## Protein content of fully developed Arabidopsis thaliana leaves from wild-type and gpt2 plants under low and high light (1 to 211 of 2536)

Rosette leaves of Arabidopsis thaliana (accession Wassilewskija-4) that had fully expanded under low light were analysed. They came from wild-type plants and from a T-DNA knockout of GPT2, which encodes a chloroplast glucose-6-phosphate/phosphate translocator needed for leaves to raise their photosynthetic capacity after a rise in light. Plants were grown for eight weeks in short days at low light, and some were then moved to fourfold higher light for seven days. Leaves from both genotypes and both light regimes are pooled here into a single profile of what a mature leaf contains.

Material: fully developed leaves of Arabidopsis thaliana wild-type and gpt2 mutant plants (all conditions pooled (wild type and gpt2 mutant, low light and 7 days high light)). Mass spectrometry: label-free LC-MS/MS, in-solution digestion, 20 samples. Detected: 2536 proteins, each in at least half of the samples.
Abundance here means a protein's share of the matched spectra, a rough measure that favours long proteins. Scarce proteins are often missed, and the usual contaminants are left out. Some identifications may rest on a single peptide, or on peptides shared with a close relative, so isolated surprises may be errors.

symbol	protein	abundance (%)	found in
rbcL	Ribulose bisphosphate carboxylase large chain	2.4	20/20
atpB	ATP synthase subunit beta, chloroplastic	1.3	20/20
RCA	Ribulose bisphosphate carboxylase/oxygenase activase, chloroplastic	1.1	20/20
PGK1	Phosphoglycerate kinase 1, chloroplastic	0.67	20/20
GLU1	Ferredoxin-dependent glutamate synthase 1, chloroplastic/mitochondrial	0.62	20/20
psbB	Photosystem II CP47 reaction center protein	0.54	20/20
GAPA1	Glyceraldehyde-3-phosphate dehydrogenase GAPA1, chloroplastic	0.53	20/20
FBA2	Fructose-bisphosphate aldolase 2, chloroplastic	0.53	20/20
GAPB	Glyceraldehyde-3-phosphate dehydrogenase GAPB, chloroplastic	0.52	20/20
LOX2	Lipoxygenase 2, chloroplastic	0.51	20/20
atpA	ATP synthase subunit alpha, chloroplastic	0.5	20/20
GLDP1	Glycine dehydrogenase (decarboxylating) 1, mitochondrial	0.5	20/20
GLO2	Glycolate oxidase 2	0.47	20/20
PSBP1	Oxygen-evolving enhancer protein 2-1, chloroplastic	0.46	20/20
TKL-1	Transketolase-1, chloroplastic	0.46	20/20
SHM1	Serine hydroxymethyltransferase 1, mitochondrial	0.42	20/20
psbC	Photosystem II CP43 reaction center protein	0.41	20/20
CLPC1	Chaperone protein ClpC1, chloroplastic	0.4	20/20
LHCB5	Chlorophyll a-b binding protein CP26, chloroplastic	0.39	20/20
BCA1	Beta carbonic anhydrase 1, chloroplastic	0.37	20/20
VHA-A	V-type proton ATPase catalytic subunit A	0.35	20/20
RBCS-1A	Ribulose bisphosphate carboxylase small subunit 1A, chloroplastic	0.35	20/20
GAPC2	Glyceraldehyde-3-phosphate dehydrogenase GAPC2, cytosolic	0.34	19/20
CYP74A	Allene oxide synthase, chloroplastic	0.34	20/20
At1g32060	Phosphoribulokinase, chloroplastic	0.34	20/20
MS1	5-methyltetrahydropteroyltriglutamate--homocysteine methyltransferase 1	0.33	20/20
TGG1	Myrosinase 1	0.33	20/20
ATPC1	ATP synthase gamma chain 1, chloroplastic	0.33	20/20
LOS1	Elongation factor 2	0.33	20/20
HSP70-1	Heat shock 70 kDa protein 1	0.32	20/20
RBCS-2B	Ribulose bisphosphate carboxylase small subunit 2B, chloroplastic	0.32	20/20
GGAT1	Glutamate--glyoxylate aminotransferase 1	0.31	20/20
CPN60B1	Chaperonin 60 subunit beta 1, chloroplastic	0.31	20/20
PSBQ1	Oxygen-evolving enhancer protein 3-1, chloroplastic	0.31	20/20
PSBO1	Oxygen-evolving enhancer protein 1-1, chloroplastic	0.31	20/20
psbA	Photosystem II protein D1	0.29	20/20
TUFA	Elongation factor Tu, chloroplastic	0.29	20/20
ESP	N-(sulfonatooxy)alkenimidothioic acid sulfate-lyase (epithionitrile-forming)	0.29	20/20
psaB	Photosystem I P700 chlorophyll a apoprotein A2	0.29	20/20
At1g07920	Elongation factor 1-alpha	0.29	16/20
At5g08690	ATP synthase subunit beta-2, mitochondrial	0.28	20/20
CSP41B	Chloroplast stem-loop binding protein of 41 kDa b, chloroplastic	0.27	20/20
BAS1	2-Cys peroxiredoxin BAS1, chloroplastic	0.27	20/20
FTSH2	ATP-dependent zinc metalloprotease FTSH 2, chloroplastic	0.27	20/20
HSP70-6	Heat shock 70 kDa protein 6, chloroplastic	0.27	20/20
PPC2	Phosphoenolpyruvate carboxylase 2	0.26	20/20
CAT3	Catalase-3	0.26	20/20
BGLU18	Beta-D-glucopyranosyl abscisate beta-glucosidase	0.26	20/20
GLN2	Glutamine synthetase, chloroplastic/mitochondrial	0.26	20/20
FTSH5	ATP-dependent zinc metalloprotease FTSH 5, chloroplastic	0.26	20/20
psbD	Photosystem II D2 protein	0.25	20/20
CYP20-3	Peptidyl-prolyl cis-trans isomerase CYP20-3, chloroplastic	0.25	20/20
LFNR1	Ferredoxin--NADP reductase, leaf isozyme 1, chloroplastic	0.24	20/20
CPN60A1	Chaperonin 60 subunit alpha 1, chloroplastic	0.24	20/20
LFNR2	Ferredoxin--NADP reductase, leaf isozyme 2, chloroplastic	0.24	20/20
GDCST	Aminomethyltransferase, mitochondrial	0.24	20/20
PREP1	Presequence protease 1, chloroplastic/mitochondrial	0.23	20/20
SAHH1	Adenosylhomocysteinase 1	0.23	20/20
ACT8/ACT2	Actin-8	0.23	18/20
petA	Cytochrome f	0.22	20/20
PSBO2	Oxygen-evolving enhancer protein 1-2, chloroplastic	0.22	20/20
psaD1	Photosystem I reaction center subunit II-1, chloroplastic	0.22	20/20
GRF1	14-3-3-like protein GF14 chi	0.22	20/20
At3g55800	Sedoheptulose-1,7-bisphosphatase, chloroplastic	0.22	20/20
VHA-B1	V-type proton ATPase subunit B1	0.21	20/20
CSP41A	Chloroplast stem-loop binding protein of 41 kDa a, chloroplastic	0.21	20/20
CFBP1	Fructose-1,6-bisphosphatase 1, chloroplastic	0.21	20/20
psaA	Photosystem I P700 chlorophyll a apoprotein A1	0.21	20/20
LPD1	Dihydrolipoyl dehydrogenase 1, mitochondrial	0.2	20/20
CPEFG	Elongation factor G, chloroplastic	0.2	20/20
GBSS1	Granule-bound starch synthase 1, chloroplastic/amyloplastic	0.2	20/20
PTAC16	Protein PLASTID TRANSCRIPTIONALLY ACTIVE 16, chloroplastic	0.2	20/20
PETs	Polyprotein of EF-Ts, chloroplastic	0.2	20/20
HSP90-3	Heat shock protein 90-3	0.2	20/20
FBA1	Fructose-bisphosphate aldolase 1, chloroplastic	0.2	20/20
HPR	Glycerate dehydrogenase HPR, peroxisomal	0.19	20/20
BCA2	Beta carbonic anhydrase 2, chloroplastic	0.19	20/20
At2g07698	ATP synthase alpha chain, mitochondrial, putative	0.19	20/20
CAT2	Catalase-2	0.19	20/20
PSBQ2	Oxygen-evolving enhancer protein 3-2, chloroplastic	0.19	20/20
CORI3	Cystine lyase CORI3	0.19	20/20
LHCA3	Photosystem I chlorophyll a/b-binding protein 3-1, chloroplastic	0.18	20/20
AGT1	Serine--glyoxylate aminotransferase	0.18	20/20
GLO1	Glycolate oxidase 1	0.18	20/20
FBA8	Fructose-bisphosphate aldolase 8, cytosolic	0.18	20/20
HCF136	Photosystem II stability/assembly factor HCF136, chloroplastic	0.18	20/20
PGK3	Phosphoglycerate kinase 3, cytosolic	0.18	20/20
CAS	Calcium sensing receptor, chloroplastic	0.17	20/20
UGP2	UTP--glucose-1-phosphate uridylyltransferase 2	0.17	20/20
PMDH2	Malate dehydrogenase 2, peroxisomal	0.17	20/20
GDH1	Glycine cleavage system H protein 1, mitochondrial	0.17	20/20
MPA1	Puromycin-sensitive aminopeptidase	0.17	20/20
AHA1	ATPase 1, plasma membrane-type	0.17	20/20
RD29A	Low-temperature-induced 78 kDa protein	0.17	20/20
GAD2	Glutamate decarboxylase 2	0.17	20/20
PRXQ	Peroxiredoxin Q, chloroplastic	0.16	20/20
GWD1	Alpha-glucan water dikinase 1, chloroplastic	0.16	20/20
AT5G36700.1		0.16	17/20
ASP5	Aspartate aminotransferase, chloroplastic	0.16	20/20
RPI3	Probable ribose-5-phosphate isomerase 3, chloroplastic	0.16	20/20
PHS2	Alpha-glucan phosphorylase 2, cytosolic	0.16	20/20
LHCB4.2	Chlorophyll a-b binding protein CP29.2, chloroplastic	0.16	20/20
PRXIIE	Peroxiredoxin-2E, chloroplastic	0.16	20/20
HSP90-5	Heat shock protein 90-5, chloroplastic	0.16	20/20
AAC1	ADP,ATP carrier protein 1, mitochondrial	0.16	20/20
PSAF	Photosystem I reaction center subunit III, chloroplastic	0.16	20/20
PHS1	Alpha-glucan phosphorylase 1	0.16	20/20
AT1G15820.1	LHCB6 (LIGHT HARVESTING COMPLEX PSII)	0.16	20/20
NIR1	Ferredoxin--nitrite reductase, chloroplastic	0.16	20/20
CICDH	Cytosolic isocitrate dehydrogenase [NADP]	0.16	20/20
COR15B	Protein COLD-REGULATED 15B, chloroplastic	0.15	20/20
APS1	Glucose-1-phosphate adenylyltransferase small subunit, chloroplastic	0.15	20/20
OASB	Cysteine synthase, chloroplastic/chromoplastic	0.15	20/20
PSAE1	Photosystem I reaction center subunit IV A, chloroplastic	0.15	20/20
KIN2	Stress-induced protein KIN2	0.15	20/20
PSAN	Photosystem I reaction center subunit N, chloroplastic	0.15	20/20
ATPD	ATP synthase subunit delta, chloroplastic	0.15	20/20
At1g70730	Probable phosphoglucomutase, cytoplasmic 2	0.15	20/20
ENO2	Bifunctional enolase 2/transcriptional activator	0.15	20/20
NIT1	Nitrilase 1	0.15	20/20
ADG2	Glucose-1-phosphate adenylyltransferase large subunit 1, chloroplastic	0.15	20/20
APX1	L-ascorbate peroxidase 1, cytosolic	0.14	20/20
DPE2	4-alpha-glucanotransferase DPE2	0.14	20/20
RPS4A/RPS4B	Small ribosomal subunit protein eS4z	0.14	20/20
LAP1	Leucine aminopeptidase 1	0.14	20/20
ACT7	Actin-7	0.14	20/20
At1g53240	Malate dehydrogenase 1, mitochondrial	0.14	20/20
MET1	Protein MET1, chloroplastic	0.14	20/20
THI1	Thiamine thiazole synthase, chloroplastic	0.14	20/20
OASA1	Cysteine synthase 1	0.14	20/20
ANN1	Annexin D1	0.14	20/20
atpF	ATP synthase subunit b, chloroplastic	0.14	20/20
TPP2	Tripeptidyl-peptidase 2	0.14	20/20
GWD3	Phosphoglucan, water dikinase, chloroplastic	0.14	20/20
RPL1	Large ribosomal subunit protein uL1c	0.13	20/20
CHC1	Clathrin heavy chain 1	0.13	20/20
CPN20	20 kDa chaperonin, chloroplastic	0.13	20/20
MDH1	Malate dehydrogenase 1, cytoplasmic	0.13	20/20
PLDALPHA1	Phospholipase D alpha 1	0.13	20/20
METK4	S-adenosylmethionine synthase 4	0.13	20/20
At4g32260	ATP synthase family	0.13	20/20
TSA1	TSK-associating protein 1	0.13	20/20
AMY3	Alpha-amylase 3, chloroplastic	0.13	20/20
ALDH11A3	NADP-dependent glyceraldehyde-3-phosphate dehydrogenase	0.13	20/20
PSBS	Photosystem II 22 kDa protein, chloroplastic	0.13	20/20
ABCG36	ABC transporter G family member 36	0.13	20/20
RPL5	Large ribosomal subunit protein uL5c	0.13	20/20
OOP	Organellar oligopeptidase A, chloroplastic/mitochondrial	0.13	20/20
GAPA2	Glyceraldehyde-3-phosphate dehydrogenase GAPA2, chloroplastic	0.13	20/20
LHCA4	Chlorophyll a-b binding protein 4, chloroplastic	0.12	20/20
VHA-E1	V-type proton ATPase subunit E1	0.12	20/20
ARP1	Large ribosomal subunit protein uL3z	0.12	20/20
SBT1.4	Subtilisin-like protease SBT1.4	0.12	20/20
MDAR1	Monodehydroascorbate reductase 1, peroxisomal	0.12	20/20
atpE	ATP synthase epsilon chain, chloroplastic	0.12	20/20
GSTF2	Glutathione S-transferase F2	0.12	20/20
FDH1	Formate dehydrogenase, chloroplastic/mitochondrial	0.12	20/20
HSP70-15	Heat shock 70 kDa protein 15	0.12	20/20
At5g40450	unknown protein	0.12	20/20
TIM	Triosephosphate isomerase, chloroplastic	0.12	20/20
PSAH2/PSAH1	Photosystem I reaction center subunit VI-2, chloroplastic	0.12	20/20
At4g18440	adenylosuccinate lyase, putative / adenylosuccinase, putative	0.12	20/20
CTIMC	Triosephosphate isomerase, cytosolic	0.12	20/20
At1g57720	Probable elongation factor 1-gamma 2	0.12	20/20
MDAR5	Monodehydroascorbate reductase, chloroplastic/mitochondrial	0.12	20/20
At3g58610	Ketol-acid reductoisomerase, chloroplastic	0.12	20/20
psaC	Photosystem I iron-sulfur center	0.12	20/20
MPPalpha1	Probable mitochondrial-processing peptidase subunit alpha-1, mitochondrial	0.11	20/20
CHLP	Geranylgeranyl diphosphate reductase, chloroplastic	0.11	20/20
DHAR1	Glutathione S-transferase DHAR1, mitochondrial	0.11	20/20
BIP1	Heat shock 70 kDa protein BIP1	0.11	17/20
CDC48A	Cell division control protein 48 homolog A	0.11	20/20
RPL9B	Large ribosomal subunit protein uL6z/uL6y	0.11	20/20
PSBR	Photosystem II 10 kDa polypeptide, chloroplastic	0.11	20/20
MPPbeta	Probable mitochondrial-processing peptidase subunit beta, mitochondrial	0.11	20/20
RPL3A	Large ribosomal subunit protein uL3c	0.11	20/20
TIC110	Protein TIC110, chloroplastic	0.11	20/20
PAP6	Plastid-lipid-associated protein 6, chloroplastic	0.11	20/20
CYP19-1	Peptidyl-prolyl cis-trans isomerase CYP19-1	0.11	20/20
ACO3	Aconitate hydratase 3, mitochondrial	0.11	20/20
CP31A	31 kDa ribonucleoprotein, chloroplastic	0.11	20/20
CP29B	RNA-binding protein CP29B, chloroplastic	0.11	20/20
FTSH1	ATP-dependent zinc metalloprotease FTSH 1, chloroplastic	0.11	20/20
At5g02940	Putative ion channel POLLUX-like 1	0.11	20/20
PME3	Pectinesterase/pectinesterase inhibitor 3	0.11	20/20
PAP1	Probable plastid-lipid-associated protein 1, chloroplastic	0.11	20/20
RBG7	Glycine-rich RNA-binding protein 7	0.11	20/20
TL29	Thylakoid lumenal 29 kDa protein, chloroplastic	0.11	20/20
COR15A	Protein COLD-REGULATED 15A, chloroplastic	0.11	20/20
CYP38	Peptidyl-prolyl cis-trans isomerase CYP38, chloroplastic	0.1	20/20
PGI1	Glucose-6-phosphate isomerase 1, chloroplastic	0.1	20/20
VIPP1	Membrane-associated protein VIPP1, chloroplastic	0.1	20/20
CYSC1	Bifunctional L-3-cyanoalanine synthase/cysteine synthase C1, mitochondrial	0.1	20/20
DHAR3	Glutathione S-transferase DHAR3, chloroplastic	0.1	20/20
MTHFR1	Methylenetetrahydrofolate reductase (NADH) 1	0.1	20/20
RPL6	Large ribosomal subunit protein uL6c	0.1	20/20
ARGAH2	Arginase 2, chloroplastic/mitochondrial	0.1	20/20
At2g37660	Uncharacterized protein At2g37660, chloroplastic	0.1	20/20
OEP161	Outer envelope pore protein 16-1, chloroplastic	0.1	20/20
PDIL1-1	Protein disulfide isomerase-like 1-1	0.1	20/20
PGM1	2,3-bisphosphoglycerate-independent phosphoglycerate mutase 1	0.1	20/20
SECA1	Protein translocase subunit SECA1, chloroplastic	0.1	20/20
GSTU19	Glutathione S-transferase U19	0.1	20/20
At2g32240	FUNCTIONS IN: molecular_function unknown	0.1	20/20
AVP1	Pyrophosphate-energized vacuolar membrane proton pump 1	0.1	20/20
RPS27AB/RPS27AC	Ubiquitin-ribosomal protein eS31y fusion protein	0.1	20/20
RPS1	Small ribosomal subunit protein bS1c	0.1	20/20
HEMC	Porphobilinogen deaminase, chloroplastic	0.1	20/20
PPA6	Soluble inorganic pyrophosphatase 6, chloroplastic	0.1	20/20
At1g29670	GDSL esterase/lipase At1g29670	0.1	20/20
THFS	Formate--tetrahydrofolate ligase	0.1	20/20

The most abundant proteins are dominated by Calvin-Benson cycle proteins (Rubisco large chain and its activase, phosphoglycerate kinase, chloroplast glyceraldehyde-3-phosphate dehydrogenase, aldolase, transketolase) and the chloroplast ATP synthase. Photorespiratory enzymes such as glycine decarboxylase, glycolate oxidase, serine hydroxymethyltransferase and glutamate-glyoxylate aminotransferase also rank highly, as expected in a photosynthesising leaf. The myrosinase TGG1 and epithiospecifier protein are prominent, reflecting the glucosinolate defence system of the Brassicaceae. Values are each protein's share of all spectra, not absolute amounts, and the spectral-count ranking tends to favour large proteins.